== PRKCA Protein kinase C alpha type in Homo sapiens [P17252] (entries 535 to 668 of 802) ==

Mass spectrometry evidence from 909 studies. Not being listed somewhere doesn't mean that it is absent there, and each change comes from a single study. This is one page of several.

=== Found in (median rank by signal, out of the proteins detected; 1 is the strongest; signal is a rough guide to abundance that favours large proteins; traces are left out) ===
  urothelial cells (Homo sapiens with BK polyomavirus) | no. 4900 of 7500 (1 study)
  A431 cells | no. 5100 of 7900 (1 study)
  RKO cells | no. 4800 of 7000 (1 study)
  LNCaP cells | no. 5100 of 7800 (2 studies, 4000 to 6200)
  SK-MEL-28 cells | no. 7300 of 11000 (1 study)

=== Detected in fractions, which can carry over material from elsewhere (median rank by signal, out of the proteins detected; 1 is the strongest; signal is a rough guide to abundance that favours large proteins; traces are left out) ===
  cerebrospinal fluid, extracellular vesicles | no. 21 of 470 (1 study)
  spinal cord, synaptoneurosomes | no. 160 of 5500 (1 study)
  angular gyrus, sarkosyl-insoluble fraction | no. 270 of 7500 (1 study)
  frontal cortex, extracellular matrix | no. 120 of 900 (1 study)
  rhabdomyosarcoma cells, membranes | no. 280 of 4500 (1 study)
  fibroblasts, cytosol | no. 390 of 6100 (1 study)
  frontal cortex, sarkosyl-insoluble fraction | no. 230 of 2100 (1 study)
  cerebral cortex, insoluble fraction | no. 180 of 1200 (1 study)
  subventricular zone, extracellular matrix | no. 140 of 700 (1 study)
  SK-N-AS cells, plasma membrane | no. 370 of 4400 (1 study)
  middle frontal gyrus, membranes | no. 230 of 1700 (1 study)
  brain, sarkosyl-insoluble fraction | no. 280 of 2500 (1 study)
  fibroblasts, cytosol (Homo sapiens with Murine respirovirus) | no. 450 of 5900 (1 study)
  NLF cells, plasma membrane | no. 390 of 4300 (1 study)
  cerebral cortex, synaptoneurosomes | no. 450 of 5400 (1 study)
  brain, extracellular vesicles | no. 320 of 2400 (2 studies, 270 to 360)
  iPSC-derived astrocytes, extracellular vesicles (Homo sapiens with JC polyomavirus) | no. 400 of 3600 (1 study)
  cerebral cortex, synaptosomes | no. 200 of 840 (1 study)
  brain microvessels, microvessels | no. 280 of 1600 (1 study)
  lung fibroblasts, extracellular matrix | no. 220 of 850 (1 study)
  white matter, extracellular vesicles | no. 450 of 3500 (1 study)
  HEK293 cells, nucleus | no. 270 of 1200 (1 study)
  HFFF-TERT fibroblasts, cell surface | no. 350 of 1900 (2 studies, 200 to 500)
  appendix, lysosome-enriched fraction | no. 380 of 2100 (1 study)
  virions (Human betaherpesvirus 5 with Homo sapiens) | no. 450 of 2800 (1 study)
  cerebral cortex, sarkosyl-insoluble fraction | no. 370 of 1800 (1 study)
  iPSC-derived astrocytes, extracellular vesicles | no. 520 of 3600 (1 study)
  angular gyrus, Sarkosyl-soluble fraction | no. 580 of 4000 (1 study)
  Jurkat cells, extracellular vesicles | no. 610 of 4100 (2 studies, 600 to 610)
  LAPC-4 cells, extracellular vesicles | no. 720 of 5600 (1 study)
  MRC-5 cells, membranes | no. 510 of 2800 (1 study)
  brain white matter, myelin | no. 660 of 4600 (1 study)
  IMR-90 cells, insoluble fraction | no. 860 of 7300 (1 study)
  SH-SY5Y cells, plasma membrane | no. 680 of 4600 (1 study)
  NBL-S cells, plasma membrane | no. 730 of 4800 (1 study)
  neuroblastoma xenograft, plasma membrane | no. 700 of 4300 (1 study)
  SK-N-BE(2)-C cells, plasma membrane | no. 820 of 4900 (1 study)
  NCI-H358 cells in decellularized lung scaffold, extracellular matrix extract (Homo sapiens with Rattus norvegicus) | no. 730 of 3000 (1 study)
  engineered vascular tissue, ECM-enriched extract (guanidine) | no. 1200 of 7800 (1 study)
  HEK293T cells, extracellular vesicles | no. 880 of 4200 (1 study)
  vascular smooth muscle cells, extracellular vesicles | no. 860 of 3900 (1 study)
  apoptotic bodies, extracellular vesicles | no. 670 of 2200 (1 study)
  hippocampus, lysis buffer extract | no. 950 of 4300 (1 study)
  myoblasts, membranes | no. 810 of 3000 (1 study)
  PANC-1 cells, extracellular vesicles | no. 760 of 2500 (1 study)
  plasma cells, cell surface | no. 920 of 3500 (1 study)
  engineered vascular tissue, soluble extract | no. 1500 of 8100 (1 study)
  RPE1 cells, chromatin | no. 1100 of 4600 (1 study)
  fibroblasts, mitochondria-enriched membranes | no. 910 of 3100 (1 study)
  HEK293 cells, cytosol | no. 1000 of 3500 (1 study)
  A549 cells, late endosomes (Homo sapiens with Influenza A virus) | no. 1500 of 7200 (1 study)
  K562 cells, lysosomal insoluble fraction | no. 1100 of 3600 (1 study)
  foreskin fibroblasts, cytoplasm | no. 1500 of 5900 (1 study)
  NGP cells, plasma membrane | no. 1500 of 5500 (1 study)
  HEK293F cells, cytoplasm | no. 1500 of 5700 (1 study)
  glioblastoma cells, mitochondria-associated membranes | no. 1800 of 7500 (1 study)
  cerebral cortex, microvessels | no. 1700 of 6100 (1 study)
  iPSC-derived cardiac fibroblast matrix, decellularized extracellular matrix | no. 1600 of 5700 (1 study)
  A549 cells, early endosomes (Homo sapiens with Influenza A virus) | no. 2100 of 7400 (1 study)

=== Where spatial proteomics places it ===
  cytosol | U2OS cells, Flp-In 293 cells, HFFF2 cells, HEK293 cells, SGBS adipocytes, SGBS preadipocytes, THP-1 cells, iNeurons, iPSC-CMs, A549 cells

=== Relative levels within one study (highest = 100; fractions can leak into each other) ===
  kidney cancer cell lines 100, thyroid cancer cells 70, autonomic ganglia cancer cell lines 54, central nervous system cancer cell lines 48, down to esophagus cancer cell lines 11
  BT-549 cells 100, SK-BR-3 cells 64, HCC1954 cells 57, HCC1569 cells 41, down to HCC1187 cells 21
  MDA-MB-157 cells 100, CAL-51 cells 28, HCC1143 cells 22, BT-20 cells 19, down to T47D cells 11
  MDA-MB-231 cells 100, BT-549 cells 69, HCC1937 cells 29, HCC1599 cells 27, down to MDA-MB-453 cells 17
  foreskin fibroblasts 100, embryoid bodies 16, induced pluripotent stem cells 10
  foreskin fibroblasts 100, embryonic stem cells 31, embryoid bodies 29
  foreskin fibroblasts 100, embryoid bodies 24, embryonic stem cells 20
  Mono-Mac-6 cells 100, ML-2 cells 84, HL-60 cells 82, Kasumi-1 cells 82, down to MV4-11 cells 16
  SK-MEL-1 cells 100, RPMI-7951 cells 74, A375 cells 68, G-361 cells 34, down to SH-4 cells 23
  TALL-104 cells 100, ALL-SIL cells 98, Jurkat cells 98, HPB-ALL cells 57, down to KOPN-8 cells 7
  COR-L24 cells 100, SU.86.86 cells 37, KYSE-270 cells 36
  HUVEC 100, iPSC-derived endothelial cells 66, induced pluripotent stem cells 30
  Jurkat cells 100, SK-N-AS cells 60, HEK293T cells 7, CAL-33 cells 4
  RPE1 cells 100, U2OS cells 85, HEK293T cells 29, HCT116 cells 26
  SNU-387 cells 100, HLE cells 38, HLF cells 28, PH5CH hepatocytes 25, down to HuH-6 cells 6
  Jurkat cells 100, LPS141 cells 85, NCI-H1975 cells 64, BLM cells 53, down to A431 cells 11
  H929 cells extracellular vesicles 100, MM.1S cells extracellular vesicles 12, U266 cells extracellular vesicles 1
  AsPC-1 cells 100, PANC-1 cells 69, HPAC cells 68, SW1990 cells 23, down to Panc 10.05 cells 9
  HEK293 cells 100, Jurkat cells 90, GAMG cells 35, A549 cells 25, down to LNCaP cells 1
  SNU-387 cells 100, HLE cells 38, HLF cells 29, PH5CH-LTm cells 28, down to Huh-6 cells 6
  NLF cells 100, NBL-S cells 32
  GIN28 cells membranes 100, GIN8 cells membranes 65, astrocytes membranes 62, GIN31 cells membranes 25
  pancreatic stellate cells 100, PANC-1 cells 45, PANC-1 and stellate cell co-culture 38
  ES-2 cells 100, SK-OV-3 cells 77, JHOC-5 cells 75, OVSAHO cells 31, down to KURAMOCHI cells 22
  BT-549 cells 100, MDA-MB-231 cells 84, MCF10A cells 3
  fractions of MDA-MB-231 cells: motile vesicles 100, blebbisomes 81, large extracellular vesicles 73, small extracellular vesicles 49

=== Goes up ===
  6 Gy irradiation (48 h) vs untreated, in PBRM1 knockout cells [human 1BR3-hTERT immortalized fibroblasts]: 1.5× (n=2)
  TGS1 knockdown vs control shRNA [human acute myeloid leukaemia cells]: 1.7× (n=3)
  adipogenic differentiation (14 days) vs undifferentiated [human bone marrow-derived mesenchymal stromal cells expanded in culture]: 2.2× (n=5)
  BT-549 triple-negative breast cancer cells vs non-tumorigenic MCF-10A cells [human BT-549 breast cancer cells vs human MCF-10A breast epithelial cells]: 31× (n=9)
  day 43 vs day 0 of differentiation [human cerebral organoids derived from stem cells]: 1.4× (n=4)
  day 70 vs day 0 of differentiation [human cerebral organoids derived from stem cells]: 1.7× (n=4)
  day 120 vs day 0 of differentiation [human cerebral organoids derived from stem cells]: 2.1× (n=4)
  doxycycline-induced EWSR1-FLI1 knockdown vs untreated [human CHLA-10 Ewing sarcoma cells with doxycycline-inducible EWSR1-FLI1 shRNA]: 2.4× (n=3)
  cortical organoids (IDMA medium) vs undifferentiated iPSCs [10-week cortical organoids differentiated from human induced pluripotent stem cells vs human induced pluripotent stem cells (UCLiOO017-A-1 line)]: 42× (n=3)
  cortical organoids (BrainPhys medium) vs undifferentiated iPSCs [10-week cortical organoids differentiated from human induced pluripotent stem cells vs human induced pluripotent stem cells (UCLiOO017-A-1 line)]: 40× (n=3)
  30 days of differentiation vs undifferentiated stem cells [human neocortex-derived neuroepithelial stem cell cultures]: 1.7× (n=3)
  60 days of differentiation vs undifferentiated stem cells [human neocortex-derived neuroepithelial stem cell cultures]: 1.9× (n=3)
  90 days of differentiation vs undifferentiated stem cells [human neocortex-derived neuroepithelial stem cell cultures]: 2.2× (n=3)
  120 days of differentiation vs undifferentiated stem cells [human neocortex-derived neuroepithelial stem cell cultures]: 2.5× (n=2)
  embryoid bodies vs iPSCs [embryoid bodies differentiated from human hi12 iPSCs vs human hi12 induced pluripotent stem cells]: 1.4× (n=3)
  5 µM FRB44 vs untreated [patient-derived GNS166 glioma stem cells cultured as adherent neural stem cell cultures]: 1.7× (n=4)
  YRDC knockdown vs control knockdown, both in high threonine medium [human GSC456 glioblastoma stem cells]: 1.4× (n=4)
  MRPS31 knockout vs wild type [human HEK293 cells]: 1.6× (n=4)
  hypoxia (1% O2, 1 week) vs normoxia (21% O2) [human HEK293 wild-type cells]: 1.6× (n=3)
  chronic heat stress 39 °C for 1 day vs 37 °C, wild type [human HEK293T cells]: 1.6× (n=3)
  14 days on 2D polystyrene vs day 0 [CD34-positive hematopoietic stem cells from mobilized peripheral blood of healthy donors, expanded in vitro]: 1.9× (n=4)
  14 days on 3D PDMS scaffolds vs day 0 [CD34-positive hematopoietic stem cells from mobilized peripheral blood of healthy donors, expanded in vitro]: 1.9× (n=4)
  venetoclax-azacitidine resistant subline vs parental [human HL-60 acute myeloid leukemia cells]: 1.9× (n=4)
  sodium butyrate plus IL-5 (5 days) vs undifferentiated [human HL-60 clone 15 cells]: 1.5× (n=4)
  PSTK knockout vs wild type, both treated with BSO [human HT-1080 cells]: 1.5× (n=5)
  25 µM mitragynine (24 h) vs DMSO vehicle [human HT-29 colorectal adenocarcinoma cells]: 1.9× (n=5)
  50 µM mitragynine (24 h) vs DMSO vehicle [human HT-29 colorectal adenocarcinoma cells]: 2.3× (n=5)
  MERS-CoV infection (24 h) vs mock [human Huh7 hepatoma cells]: 1.7× (n=3)
  Zika virus infection vs mock, in empty-vector control cells [human Huh7.5 hepatoma cells transduced with lentivirus]: 2.2× (n=4)
  serum starvation (0.01% FBS, 1 day) vs complete medium [proliferative early-passage human IMR90 lung fibroblasts]: 1.6× (n=3)
  Ngn2-induced neurons (18 days) vs hiPSCs [human hiPSC-derived Ngn2-induced neurons vs human hiPSCs]: 6.3× (n=2)
  day 14 of neuronal induction vs undifferentiated iPSCs [human iPSC-derived cells carrying doxycycline-inducible NGN2, cultured feeder-free]: 2.1× (n=3)
  day 60 vs day 5 of maturation, wild type [human iPSC-derived cardiomyocytes]: 7.6× (n=3)
  day 60 vs day 5 of maturation, cTnC D65A mutant [human iPSC-derived cardiomyocytes]: 12× (n=3)
  iPSC-derived endothelial cells (day 21) vs undifferentiated iPSCs [human iPSC-derived endothelial cells vs human induced pluripotent stem cells]: 2.3× (n=3)
  day 14 of neuronal differentiation vs undifferentiated iPSCs [human KOLF2.1J iPSCs differentiated into neurons in culture]: 1.7× (n=5)
  day 21 of neuronal differentiation vs undifferentiated iPSCs [human KOLF2.1J iPSCs differentiated into neurons in culture]: 2.9× (n=5)
  day 28 of neuronal differentiation vs undifferentiated iPSCs [human KOLF2.1J iPSCs differentiated into neurons in culture]: 4.5× (n=5)
  chronic BRAF-inhibitor resistant vs parental, both DMSO-treated [human K029A melanoma cells]: 4.3× (n=3)
  PMA vs untreated, in SNORD127-inactivated cells [human K562 cells with SNORD127 gene inactivated]: 3.2× (n=3)
  PMA vs untreated, in SNORD98-inactivated cells [human K562 cells with SNORD98 gene inactivated]: 3.7× (n=4)
  PMA vs untreated, in SNORD91A-inactivated cells [human K562 cells with SNORD91A gene inactivated]: 4.1× (n=4)
  ATP6V1E1 knockdown vs non-targeting control [lysosomes isolated by Lyso-IP from human K562 CRISPRi cells (total lysosomal extract)]: 1.4× (n=3)